## C-terminal-binding protein 1 (Ctbp1) in Mus musculus (entries 1 to 195 of 390)

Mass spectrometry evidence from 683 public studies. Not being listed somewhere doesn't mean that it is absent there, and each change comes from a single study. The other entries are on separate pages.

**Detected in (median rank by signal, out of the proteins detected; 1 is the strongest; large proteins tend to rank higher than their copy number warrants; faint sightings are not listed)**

- orthotopic ovarian tumor  rank 120 of 930 (1 study)
- embryonic cerebral cortex  rank 440 of 6200 (2 studies, 440 to 450)
- midbrain  rank 430 of 5100 (1 study)
- inhibitory forebrain neurons  rank 380 of 3800 (1 study)
- motor cortex  rank 340 of 2100 (1 study)
- primary neurons  rank 540 of 5000 (2 studies, 470 to 610)
- cerebral cortex  rank 510 of 4400 (16 studies, middle half 430 to 810)
- thalamus  rank 560 of 5200 (2 studies, 400 to 720)
- cortex  rank 460 of 3400 (4 studies, 310 to 560)
- spinal cord stem cell cultures  rank 560 of 4900 (1 study)
- striatum  rank 570 of 4700 (11 studies, middle half 500 to 840)
- hippocampus  rank 540 of 4100 (44 studies, middle half 430 to 670)
- corpus callosum  rank 610 of 5100 (2 studies, 420 to 790)
- naive CD4+ T cells  rank 540 of 3800 (3 studies, 320 to 870)
- prefrontal cortex  rank 650 of 5600 (4 studies, 540 to 1600)
- pancreatic epithelial cells  rank 670 of 5400 (1 study)
- Purkinje cells  rank 470 of 2600 (1 study)
- lung tumor  rank 650 of 5000 (2 studies, 570 to 730)
- brain  rank 620 of 4400 (43 studies, middle half 460 to 870)
- cortical neurons (Mus musculus with West Nile virus)  rank 650 of 4800 (1 study)
- cerebellum  rank 560 of 3500 (12 studies, middle half 440 to 740)
- neuroblastoma tumor  rank 870 of 8200 (2 studies, 840 to 900)
- activated B cells  rank 850 of 7800 (2 studies, 830 to 870)
- medial prefrontal cortex  rank 480 of 2400 (1 study)
- neocortex  rank 700 of 5100 (1 study)
- mesangial cells  rank 580 of 3500 (1 study)
- microglia  rank 760 of 6000 (9 studies, middle half 480 to 1000)
- cortical neurons  rank 710 of 5200 (8 studies, middle half 620 to 1000)
- glomerular endothelial cells  rank 630 of 4000 (1 study)
- ventral tegmental area  rank 570 of 3200 (1 study)
- dentate gyrus  rank 620 of 3800 (2 studies, 420 to 820)
- cultured hippocampal neurons  rank 690 of 4400 (1 study)
- nucleus accumbens  rank 430 of 1700 (4 studies, 420 to 530)
- medial forebrain bundle  rank 410 of 1500 (1 study)
- tenocytes  rank 840 of 6200 (1 study)
- cortical cultures (Mus musculus with Human alphaherpesvirus 1)  rank 690 of 4100 (1 study)
- spleen B cells  rank 830 of 5900 (2 studies, 680 to 980)
- caudate putamen  rank 420 of 1500 (1 study)
- γδT17 cells  rank 850 of 6100 (1 study)
- NSC-34 cells  rank 870 of 6300 (1 study)
- peritoneal macrophages  rank 930 of 6800 (1 study)
- marginal zone B cells  rank 800 of 4900 (1 study)
- thymus  rank 1000 of 7800 (3 studies, 930 to 1200)
- CD4+ T cells  rank 930 of 6600 (8 studies, middle half 730 to 1300)
- splenic marginal zone B cells  rank 800 of 4900 (1 study)
- neural stem cells  rank 690 of 3600 (4 studies, 620 to 1800)
- dentate gyrus granule cell layer  rank 710 of 3700 (1 study)
- alveolar type 2 cells  rank 720 of 3700 (1 study)
- bone marrow inflammatory monocytes  rank 960 of 6700 (1 study)
- cortical cultures  rank 760 of 4200 (1 study)
- tail tendon  rank 570 of 2300 (1 study)
- peritoneal mast cells  rank 810 of 4700 (1 study)
- ovary  rank 1000 of 6900 (2 studies, 580 to 1400)
- spinal cord neural stem cells  rank 890 of 5400 (1 study)
- leukemia stem cells  rank 950 of 6100 (2 studies, 920 to 970)
- hypothalamus  rank 730 of 3600 (8 studies, middle half 580 to 1000)
- glomeruli  rank 1200 of 9700 (1 study)
- peripheral nerve  rank 680 of 2900 (1 study)
- cone photoreceptors  rank 420 of 1100 (1 study)
- bone marrow pro/pre-B cells  rank 820 of 4200 (1 study)
- ventral mesencephalon  rank 490 of 1500 (1 study)
- intestine  rank 1100 of 7600 (3 studies, 720 to 3000)
- hippocampal CA pyramidal cell layer  rank 790 of 3800 (1 study)
- neural progenitor cells  rank 640 of 2400 (3 studies, 510 to 1400)
- spleen T cells  rank 780 of 3300 (1 study)
- frontal cortex  rank 890 of 4200 (3 studies, 740 to 1300)
- subcutaneous adipose tissue  rank 1100 of 6200 (2 studies, 420 to 1800)
- circle of Willis  rank 890 of 4000 (1 study)
- liver endothelial cells  rank 910 of 4100 (1 study)
- peritoneal exudate cells  rank 990 of 4700 (1 study)
- retina  rank 950 of 4400 (13 studies, middle half 790 to 1200)
- astrocytes  rank 1200 of 6800 (2 studies, 860 to 1500)
- T cells  rank 1000 of 5100 (4 studies, 1000 to 1600)
- cortico-hippocampal neurons  rank 900 of 3800 (1 study)
- retinal progenitor cells  rank 1000 of 4700 (1 study)
- cultured microglia  rank 1200 of 7000 (1 study)
- lung neutrophils  rank 930 of 4000 (2 studies, 800 to 1100)
- spinal cord macrophages  rank 1400 of 8400 (1 study)
- iKras PDAC cells  rank 1100 of 5100 (1 study)
- lung adenocarcinoma cells  rank 1100 of 5500 (1 study)
- brainstem  rank 1100 of 5000 (2 studies, 880 to 1200)
- forebrain excitatory neurons  rank 1000 of 4700 (1 study)
- visceral adipose tissue  rank 1200 of 6300 (2 studies, 490 to 1900)
- naive CD8+ T cells  rank 1000 of 4700 (2 studies, 1000 to 1100)
- neural retina  rank 1200 of 6200 (2 studies, 590 to 1800)
- adipose tissue  rank 1200 of 6500 (1 study)
- fibroblasts  rank 1200 of 6400 (2 studies, 1000 to 1400)
- olfactory bulb  rank 930 of 3600 (3 studies, 560 to 1100)
- preMegE bone marrow progenitors  rank 1000 of 4200 (1 study)
- pancreatic beta cells  rank 810 of 2700 (2 studies, 220 to 1400)
- mixed forebrain culture  rank 900 of 3300 (1 study)
- splenic red pulp macrophages  rank 1300 of 6400 (1 study)
- spinal cord  rank 900 of 3300 (5 studies, 660 to 1200)
- proximal colon  rank 1200 of 5900 (1 study)
- bone marrow neutrophils  rank 1000 of 4000 (3 studies, 910 to 1000)
- distal colon  rank 1200 of 6000 (1 study)
- pancreatic islets  rank 1200 of 5700 (6 studies, 570 to 2300)
- LM3 cells  rank 1300 of 5800 (1 study)
- ileum  rank 1300 of 6100 (1 study)
- cardiac outflow tract  rank 1300 of 6200 (1 study)
- liver sinusoidal endothelial cells  rank 1400 of 6500 (1 study)
- podocytes  rank 1200 of 5500 (2 studies, 920 to 1600)
- hippocampal neurons  rank 1500 of 8000 (1 study)
- cortical GFP-negative cells  rank 1100 of 3900 (2 studies, 1000 to 1100)
- spleen  rank 1400 of 6300 (12 studies, middle half 1100 to 1700)
- head  rank 1300 of 5800 (1 study)
- muscle  rank 1000 of 3500 (2 studies, 810 to 1200)
- glomerulus  rank 1200 of 5100 (4 studies, 980 to 1300)
- cortical thymic epithelial cells  rank 930 of 2900 (1 study)
- rectus femoris muscle  rank 890 of 2700 (1 study)
- activated splenocytes  rank 1200 of 5000 (1 study)
- natural killer cells  rank 1200 of 4600 (2 studies, 1100 to 1300)
- muscle stem cells  rank 1300 of 5900 (2 studies, 930 to 1800)
- synovial fluid cells  rank 980 of 3100 (1 study)
- preCFU-E bone marrow progenitors  rank 1200 of 4400 (1 study)
- MH22a cells  rank 1400 of 6300 (1 study)
- bone marrow  rank 1200 of 4400 (4 studies, 920 to 1600)
- kidney medullary cells  rank 1200 of 4200 (1 study)
- skin fibroblasts  rank 1300 of 5400 (1 study)
- rod photoreceptors  rank 580 of 1100 (1 study)
- bone marrow monocytes  rank 1100 of 4100 (1 study)
- Hoxb8-derived macrophages  rank 1300 of 5100 (2 studies, 1000 to 1500)
- large intestine  rank 1500 of 7300 (1 study)
- diaphragm  rank 1400 of 6100 (1 study)
- calvarial osteoblasts  rank 1300 of 4800 (1 study)
- lung  rank 1400 of 5700 (19 studies, middle half 1200 to 1600)
- hematopoietic progenitor cells  rank 1500 of 6600 (1 study)
- kidney glomerulus  rank 1700 of 8800 (1 study)
- suprachiasmatic nucleus  rank 710 of 1500 (1 study)
- pre-B cells  rank 1000 of 3000 (2 studies, 820 to 1200)
- heart left ventricle  rank 1200 of 4600 (4 studies, 1100 to 2800)
- right ventricle  rank 1300 of 4800 (4 studies, 1100 to 1400)
- jejunum  rank 1400 of 5400 (3 studies, 560 to 2400)
- tibialis anterior muscle  rank 830 of 2000 (3 studies, 540 to 1200)
- calvaria  rank 1300 of 4600 (1 study)
- GT1-7 cells  rank 1200 of 3700 (1 study)
- fetal liver HSPCs  rank 1200 of 3800 (1 study)
- left ventricle  rank 1300 of 4800 (5 studies, 1200 to 1700)
- AML cells  rank 1500 of 5600 (1 study)
- NIH-3T3 cells  rank 1300 of 4600 (8 studies, middle half 990 to 2100)
- C2C12 cells  rank 1500 of 6100 (2 studies, 1500 to 1600)
- anterior presomitic mesoderm  rank 1700 of 7500 (1 study)
- forebrain  rank 1300 of 4700 (2 studies, 650 to 2000)
- Ba/F3 cells  rank 1400 of 4900 (3 studies, 910 to 1400)
- hematopoietic stem cells  rank 770 of 1500 (3 studies, 720 to 780)
- CLU177 cells  rank 1300 of 4100 (1 study)
- bone marrow-derived macrophages  rank 1600 of 6100 (9 studies, middle half 1200 to 1900)
- primary myoblasts  rank 1400 of 5000 (2 studies, 1300 to 1500)
- sciatic nerve  rank 1300 of 3900 (4 studies, 940 to 1800)
- somites  rank 1700 of 7500 (1 study)
- forearm bone  rank 1600 of 6400 (1 study)
- N9 microglia  rank 1600 of 6300 (1 study)
- Th17 cells  rank 1400 of 4600 (2 studies, 1100 to 1700)
- C2C12 myotubes  rank 1300 of 3700 (4 studies, 1100 to 1500)
- posterior presomitic mesoderm  rank 1800 of 7400 (1 study)
- sublingual gland  rank 1300 of 3900 (1 study)
- cortical astrocytes  rank 1700 of 6500 (1 study)
- forepaw  rank 1200 of 3500 (1 study)
- BV-2 cells  rank 1600 of 6000 (5 studies, 1200 to 3000)
- subcutaneous white adipose tissue  rank 1600 of 5900 (2 studies, 1400 to 1800)
- CD8+ T cells  rank 1700 of 6500 (15 studies, middle half 1200 to 2000)
- cytotoxic T cells  rank 1700 of 6600 (5 studies, 1000 to 2000)
- pericytes  rank 1500 of 5000 (1 study)
- embryonic fibroblasts  rank 1600 of 5900 (24 studies, middle half 1400 to 1900)
- EpH4 cells  rank 900 of 1800 (1 study)
- MEF cells  rank 1500 of 5100 (1 study)
- cecum  rank 1400 of 4200 (1 study)
- mIMCD-3 cells  rank 1500 of 5100 (2 studies, 1300 to 1700)
- Paneth cells  rank 1500 of 4600 (1 study)
- cerebral microvessels  rank 1000 of 2300 (1 study)
- KP-1 cells  rank 1300 of 3600 (1 study)
- stomach  rank 1900 of 7700 (3 studies, 1500 to 2200)
- lymph node T cells  rank 1800 of 7000 (1 study)
- cornea  rank 740 of 1100 (1 study)
- femur  rank 1300 of 3700 (2 studies, 730 to 2000)
- right atrium  rank 1600 of 5500 (2 studies, 1300 to 2000)
- RAW264.7 cells  rank 1600 of 5300 (3 studies, 970 to 2300)
- MutuDC cells  rank 1800 of 6400 (1 study)
- brain endothelial cells  rank 1600 of 4900 (4 studies, 1500 to 1800)
- cochlea  rank 800 of 1300 (1 study)
- left atrium  rank 1600 of 5300 (2 studies, 1200 to 2000)
- bEnd.3 cells  rank 1600 of 5300 (2 studies, 1500 to 1800)
- back skin  rank 1400 of 3600 (1 study)
- brown adipose tissue  rank 1500 of 4600 (9 studies, middle half 1500 to 1900)
- MIN6 cells  rank 1700 of 5600 (2 studies, 1200 to 2200)
- spermatocytes  rank 1900 of 7000 (1 study)
- heart  rank 1400 of 3900 (29 studies, middle half 1200 to 1700)
- blastocyst  rank 1600 of 5200 (2 studies, 1200 to 2100)
- Neuro-2a cells  rank 1700 of 5200 (2 studies, 1200 to 2200)
- hippocampal slice culture  rank 950 of 1700 (1 study)
- macrophages  rank 1700 of 5500 (2 studies, 820 to 2600)
- colon  rank 1300 of 3300 (12 studies, middle half 960 to 1700)
- gonadal adipose tissue  rank 1900 of 6400 (1 study)
- cardiac endothelial cells  rank 1100 of 2100 (1 study)
- small intestine epithelium  rank 1500 of 4200 (2 studies)